TCERG1, Transcription elongation regulator 1 in Homo sapiens (entries 1 to 232 of 929)

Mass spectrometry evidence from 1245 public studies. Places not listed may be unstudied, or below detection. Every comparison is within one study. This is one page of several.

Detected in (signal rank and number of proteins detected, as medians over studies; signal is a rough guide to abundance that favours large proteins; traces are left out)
embryoid bodies; no. 230 of 7200 (1 study)
RC-K8 cells; no. 250 of 7800 (1 study)
OCI-Ly1 cells; no. 300 of 7900 (1 study)
urothelial cells (Homo sapiens with BK polyomavirus); no. 300 of 7500 (1 study)
urothelial cells; no. 300 of 7500 (1 study)
KM12L4a cells; no. 270 of 5600 (1 study)
GSC456 glioblastoma stem cells; no. 300 of 7000 (1 study)
Flp-In T-REx 293 cells; no. 340 of 8300 (1 study)
CHME3 cells; no. 230 of 3800 (1 study)
renal proximal tubular epithelial cells; no. 370 of 7500 (1 study)
renal proximal tubular epithelial cells (Homo sapiens with BK polyomavirus); no. 380 of 7500 (1 study)
cervical squamous cell carcinoma cells; no. 370 of 6300 (1 study)
pericytes (Homo sapiens with Severe acute respiratory syndrome coronavirus 2); no. 400 of 6500 (1 study)
HLE-B3 cells; no. 340 of 4600 (1 study)
U1 cells (Homo sapiens with Human immunodeficiency virus 1); no. 400 of 6400 (1 study)
ovarian clear cell carcinoma cells; no. 400 of 6100 (1 study)
fibroblasts (Homo sapiens with Human betaherpesvirus 5); no. 430 of 6900 (1 study)
iPSC-derived neural cells; no. 490 of 8300 (1 study)
BT-549 cells; no. 410 of 5900 (4 studies, 230 to 830)
pericytes (Homo sapiens with Human immunodeficiency virus 1 with Severe acute respiratory syndrome coronavirus 2); no. 440 of 6500 (1 study)
1321N1 cells; no. 570 of 11000 (1 study)
293T cells (Homo sapiens with Severe acute respiratory syndrome coronavirus 2); no. 490 of 7600 (1 study)
Huh7 cells (Homo sapiens with MERS coronavirus); no. 470 of 6900 (1 study)
SNU-C5 cells (Homo sapiens with Escherichia coli); no. 550 of 9100 (1 study)
MEL202 R625G-DEG cells; no. 530 of 7900 (1 study)
SNU-C5 cells; no. 540 of 8000 (1 study)
NCI-H929 cells; no. 570 of 8500 (1 study)
JJN-3 cells; no. 570 of 8400 (1 study)
VL-17A cells; no. 500 of 6100 (1 study)
stem cell-derived cardiomyocyte aggregates; no. 420 of 4000 (1 study)
A-498 cells; no. 570 of 7400 (1 study)
ACH-3P cells; no. 340 of 2600 (1 study)
naive pluripotent stem cells; no. 440 of 4300 (1 study)
NCI-H1568 cells; no. 570 of 7200 (1 study)
Merkel cell carcinoma xenograft tumor (Homo sapiens with Mus musculus); no. 700 of 11000 (1 study)
NALM-6 cells; no. 620 of 8100 (1 study)
cancer cell lines; no. 570 of 6900 (2 studies, 510 to 640)
iPSC-derived neuronal cells; no. 600 of 7600 (1 study)
KCNR cells; no. 640 of 8700 (1 study)
Huh7 cells (Homo sapiens with SARS coronavirus); no. 560 of 6500 (1 study)
MOLT-4 cells; no. 520 of 5600 (2 studies, 410 to 620)
head and neck squamous cell carcinoma tumor; no. 680 of 9200 (1 study)
HEK293T cells (Homo sapiens with Severe acute respiratory syndrome coronavirus 2); no. 520 of 5200 (1 study)
HD-MB03 cells; no. 470 of 4300 (2 studies, 430 to 510)
MAST109 cells; no. 670 of 8700 (1 study)
embryonic stem cells; no. 610 of 7100 (6 studies, 310 to 1700)
SCC13 cells; no. 480 of 4400 (1 study)
osteosarcoma cells; no. 620 of 7100 (1 study)
T2 cells; no. 510 of 4700 (1 study)
MKL-1 cells (Homo sapiens with Merkel cell polyomavirus); no. 470 of 3900 (1 study)
MD55A3 cells; no. 660 of 7700 (1 study)
Mast97 cells; no. 720 of 8700 (1 study)
astrocytes (Homo sapiens with Human immunodeficiency virus 1 with Severe acute respiratory syndrome coronavirus 2); no. 580 of 5600 (1 study)
medulloblastoma tumor; no. 710 of 8300 (1 study)
SF188 cells; no. 410 of 2800 (1 study)
SK-N-BE(2) cells (Homo sapiens with Human alphaherpesvirus 3); no. 590 of 5600 (1 study)
A549-hACE2 cells (Homo sapiens with Severe acute respiratory syndrome coronavirus 2); no. 650 of 6700 (1 study)
CD4+CCR6+ T cells; no. 560 of 5000 (1 study)
acute myeloid leukemia cells; no. 520 of 4300 (1 study)
A549 cells (Homo sapiens with Simian adenovirus Y25 with Severe acute respiratory syndrome coronavirus 2); no. 640 of 6400 (1 study)
N/TERT-1 keratinocytes; no. 660 of 6900 (1 study)
MO3.13 cells; no. 330 of 1700 (3 studies, 260 to 740)
U937 cells; no. 590 of 5400 (6 studies, 340 to 2400)
A549-hACE2 cells; no. 660 of 6700 (1 study)
neural stem cells; no. 740 of 8400 (2 studies, 620 to 860)
1BR3-hTERT cells; no. 700 of 7400 (1 study)
293T cells; no. 600 of 5400 (2 studies, 490 to 700)
OKF6/TERT1 cells; no. 520 of 4100 (1 study)
neurons; no. 620 of 5800 (1 study)
Burkitt lymphoma tumor; no. 570 of 4900 (1 study)
pericytes; no. 660 of 6500 (1 study)
PeTa cells; no. 500 of 3700 (1 study)
NCI-H23 cells; no. 610 of 5400 (2 studies, 530 to 690)
HEK293T cells (Homo sapiens with Human immunodeficiency virus 1); no. 230 of 800 (1 study)
KYSE-270 cells; no. 760 of 8300 (1 study)
colon organoids; no. 610 of 5400 (2 studies, 490 to 730)
pleura; no. 620 of 5500 (1 study)
WaGa cells (Homo sapiens with Merkel cell polyomavirus); no. 540 of 4200 (1 study)
SW480 and SW620 cells; no. 510 of 3700 (1 study)
LNCaP-abl cells; no. 370 of 1900 (1 study)
stem cell-derived cerebral organoids; no. 630 of 5600 (1 study)
OCI-AML2 cells; no. 620 of 5200 (2 studies, 470 to 760)
A2780 cells; no. 670 of 6100 (4 studies, 580 to 940)
SK-N-BE(2) cells; no. 690 of 6600 (2 studies, 560 to 820)
COR-L24 cells; no. 790 of 8500 (1 study)
D283 Med cells; no. 840 of 9600 (1 study)
neural stem cell spheroids; no. 440 of 2600 (1 study)
SW1463 cells; no. 800 of 8600 (1 study)
LS1034 cells; no. 770 of 7900 (1 study)
double-positive cells; no. 660 of 5800 (1 study)
Huh7 cells (Homo sapiens with Severe acute respiratory syndrome coronavirus 2); no. 670 of 5900 (2 studies, 660 to 680)
BeWo b30 cells; no. 550 of 4000 (1 study)
stem cell-derived islets; no. 600 of 4700 (1 study)
PLB-985 cells; no. 680 of 5900 (1 study)
A549 cells (Homo sapiens with Human adenovirus C serotype 5); no. 660 of 5600 (1 study)
LNCaP AI cells; no. 730 of 6700 (1 study)
SH-SY5Y cells; no. 750 of 7100 (16 studies, middle half 540 to 1100)
luminal progenitor cells; no. 690 of 5800 (1 study)
CD34+ hematopoietic stem/progenitor cells; no. 750 of 7000 (1 study)
SIG-M5 cells; no. 690 of 5800 (1 study)
astrocytes (Homo sapiens with Severe acute respiratory syndrome coronavirus 2); no. 680 of 5600 (1 study)
JeKo-1 cells; no. 680 of 5500 (1 study)
medulloblastoma; no. 810 of 7700 (2 studies, 680 to 940)
RS4;11 cells; no. 700 of 5800 (1 study)
fibroblasts (Homo sapiens with Murine respirovirus); no. 790 of 7300 (1 study)
mammary epithelial and breast cancer cell lines; no. 610 of 4300 (1 study)
UT-7 cells; no. 710 of 5900 (1 study)
MCF7 and T47D cells; no. 800 of 7400 (1 study)
SK-N-SH cells (Homo sapiens with Severe acute respiratory syndrome coronavirus 2); no. 630 of 4600 (1 study)
OCI-AML3 cells; no. 610 of 4300 (3 studies, 280 to 870)
EOL-1 cells; no. 720 of 5900 (1 study)
naive T cells; no. 690 of 5400 (1 study)
T-ALL cells; no. 650 of 4800 (2 studies, 580 to 720)
induced pluripotent stem cells; no. 780 of 7000 (20 studies, middle half 620 to 1000)
ME-1 cells; no. 720 of 5800 (1 study)
mesangial cells; no. 780 of 6800 (1 study)
CHP-212 cells; no. 410 of 1900 (1 study)
cortical plate; no. 490 of 2600 (1 study)
SU.86.86 cells; no. 860 of 7900 (1 study)
H9 embryonic stem cells; no. 650 of 4600 (1 study)
imBMEP-A cells; no. 570 of 3500 (1 study)
placenta barrier model; no. 820 of 7000 (1 study)
SKM-1 cells; no. 750 of 6000 (1 study)
lung adenocarcinoma cells; no. 820 of 7100 (2 studies, 420 to 1200)
hematopoietic stem cells; no. 580 of 3500 (1 study)
ML-2 cells; no. 750 of 5800 (1 study)
kidney tubular epithelial cells; no. 940 of 9200 (1 study)
peripheral blood AML blasts; no. 730 of 5500 (1 study)
transplanted colon organoids; no. 680 of 4700 (1 study)
iPSC-derived cardiac cells; no. 820 of 6800 (1 study)
pancreatic cancer cells; no. 780 of 6300 (3 studies, 440 to 870)
RPMI-8226 cells; no. 690 of 4900 (3 studies, 460 to 1200)
hESC-derived organoids; no. 840 of 7200 (1 study)
PNT1A cells; no. 720 of 5300 (1 study)
iPSC-derived retinal pigment epithelium; no. 870 of 7600 (1 study)
THP-1 macrophages (Homo sapiens with Vaccinia virus); no. 850 of 7200 (1 study)
HFFF-TERT fibroblasts (Homo sapiens with Human betaherpesvirus 5); no. 840 of 7000 (2 studies, 620 to 1100)
bone marrow plasma cells; no. 700 of 4900 (2 studies, 500 to 910)
LP-1 cells; no. 910 of 8100 (1 study)
LS180 cells; no. 1100 of 11000 (1 study)
Kasumi-1 cells; no. 680 of 4500 (3 studies, 610 to 740)
HT-1080 cells; no. 720 of 5000 (5 studies, 640 to 2200)
cerebral organoids; no. 780 of 5700 (8 studies, middle half 710 to 1000)
pancreatic duct-like organoids; no. 740 of 5200 (2 studies)
Huh1 cells; no. 790 of 5900 (2 studies, 500 to 1100)
iPSC-derived neurons; no. 850 of 6800 (6 studies, 660 to 2800)
OCI cells; no. 550 of 2900 (1 study)
SeAx cells; no. 610 of 3500 (1 study)
T24 cells; no. 680 of 4400 (4 studies, 530 to 1600)
iPSC-derived myoblasts; no. 780 of 5700 (1 study)
OPM-2 cells; no. 940 of 8100 (1 study)
C1R cells; no. 490 of 2200 (1 study)
ventricular zone; no. 530 of 2600 (1 study)
umbilical cord blood; no. 490 of 2200 (1 study)
peripheral blood mononuclear cells; no. 810 of 5900 (5 studies, 360 to 2200)
Hep3B2.1-7 cells; no. 850 of 6600 (1 study)
neuroblastoma cells; no. 540 of 2700 (2 studies, 440 to 650)
induced neurons; no. 800 of 5900 (5 studies, 220 to 1700)
HEK293 Flp-In cells; no. 970 of 8400 (1 study)
cultured cancer cells; no. 960 of 8300 (1 study)
trophectoderm-like cells; no. 980 of 8600 (1 study)
KBM-7 cells; no. 920 of 7500 (1 study)
bladder cancer cell lines; no. 740 of 4900 (1 study)
TIG-3 cells; no. 870 of 6700 (1 study)
THP-1 cells (Homo sapiens with Semliki Forest virus); no. 740 of 4900 (1 study)
iPS cells; no. 620 of 3400 (5 studies, 540 to 1500)
SU-DIPGXIII cells; no. 540 of 2600 (1 study)
B cells; no. 710 of 4400 (2 studies, 450 to 960)
SK-BR-3 cells; no. 800 of 5600 (3 studies, 600 to 1900)
HFFF-TERT fibroblasts (Homo sapiens with Vaccinia virus); no. 900 of 6900 (2 studies, 650 to 1100)
telencephalic organoids; no. 830 of 5900 (1 study)
lymphoma cell lines; no. 1000 of 9100 (1 study)
gastric cancer cell lines; no. 940 of 7500 (1 study)
memory T cells; no. 800 of 5500 (1 study)
HEL92.1.7 cells; no. 830 of 5800 (1 study)
GAMG cells; no. 910 of 7000 (2 studies, 880 to 940)
HFFF-TERT fibroblasts; no. 900 of 6900 (2 studies, 630 to 1200)
NB4 cells; no. 760 of 4900 (2 studies, 660 to 870)
AC16 cells (Homo sapiens with Severe acute respiratory syndrome coronavirus 2); no. 720 of 4400 (1 study)
MM6 cells; no. 840 of 5900 (1 study)
OCI-AML5 cells; no. 840 of 5900 (1 study)
HAP1 cells; no. 920 of 7100 (11 studies, middle half 670 to 1100)
CD8+ CAR-T cells; no. 880 of 6400 (1 study)
MIA PaCa-2 cells; no. 790 of 5200 (11 studies, middle half 680 to 910)
HCCLM3 cells; no. 840 of 5800 (1 study)
MDA-MB-435 cells; no. 500 of 2000 (1 study)
proximal tubular epithelial cells; no. 880 of 6400 (1 study)
NB1 cells; no. 1000 of 8300 (2 studies, 500 to 1500)
PL-21 cells; no. 840 of 5700 (1 study)
KM12 cells; no. 830 of 5500 (2 studies, 590 to 1100)
NCM460 cells; no. 410 of 1300 (1 study)
UPMD2 cells; no. 630 of 3200 (1 study)
HaCaT cells; no. 850 of 5800 (5 studies, 520 to 1600)
SNU-387 cells; no. 900 of 6300 (2 studies, 350 to 1400)
UM-UC-3 cells; no. 730 of 4100 (2 studies, 640 to 820)
HFFF2 cells (Homo sapiens with Human betaherpesvirus 5); no. 940 of 6800 (1 study)
TT cells; no. 1000 of 8100 (1 study)
choroid plexus organoids; no. 910 of 6300 (1 study)
Ewing sarcoma cells; no. 980 of 7300 (1 study)
Hs 578T cells; no. 860 of 5600 (2 studies, 240 to 1500)
SD-1 cells; no. 860 of 5700 (1 study)
HEK293 cells; no. 860 of 5500 (51 studies, middle half 630 to 1100)
K562 cells; no. 890 of 5900 (23 studies, middle half 650 to 1200)
HEK293T cells; no. 790 of 4700 (50 studies, middle half 630 to 1200)
giant cell tumor of bone cells; no. 970 of 7000 (1 study)
A549-ACE2 cells; no. 870 of 5700 (3 studies, 320 to 2000)
MDA-MB-468 cells; no. 910 of 6200 (4 studies, 650 to 1300)
skin tumor; no. 940 of 6500 (1 study)
HaCaT cells (Homo sapiens with Human alphaherpesvirus 1); no. 890 of 5800 (1 study)
A549-ACE2 cells (Homo sapiens with Severe acute respiratory syndrome coronavirus 2); no. 880 of 5700 (3 studies, 340 to 2000)
bone marrow mesenchymal stem cells; no. 870 of 5500 (2 studies, 750 to 990)
pluripotent stem cells; no. 880 of 5600 (1 study)
chronic lymphocytic leukemia cells; no. 730 of 3800 (3 studies, 500 to 920)
peripheral blood leukocytes; no. 760 of 4100 (1 study)
A431/CCKBR cells; no. 710 of 3500 (1 study)
92-1 cells; no. 650 of 2900 (1 study)
OMM2.3 cells; no. 690 of 3300 (1 study)
HEK293T cells (Homo sapiens with Human immunodeficiency virus 2); no. 340 of 820 (1 study)
HSMM-C3 cells; no. 770 of 4100 (1 study)
GP2d cells; no. 950 of 6200 (1 study)
A549 cells (Homo sapiens with Influenza A virus); no. 1000 of 7100 (4 studies, 600 to 1700)
A375 cells; no. 940 of 6000 (13 studies, middle half 820 to 1300)
VCaP cells; no. 960 of 6300 (2 studies, 830 to 1100)
Jurkat cells; no. 940 of 5900 (18 studies, middle half 670 to 1300)
WM239A cells; no. 1000 of 7200 (1 study)
NLF cells; no. 730 of 3600 (1 study)
OECM-1 cells; no. 1000 of 6700 (1 study)
Caco-2 cells (Homo sapiens with Severe acute respiratory syndrome coronavirus 2); no. 870 of 5100 (4 studies, 620 to 1200)
AMO-1 cells; no. 770 of 3900 (2 studies, 190 to 1400)
prostate cancer cells; no. 1000 of 7100 (3 studies, 840 to 1800)
neural progenitor cells; no. 780 of 4000 (6 studies, 640 to 1500)
HPB-ALL cells; no. 700 of 3200 (1 study)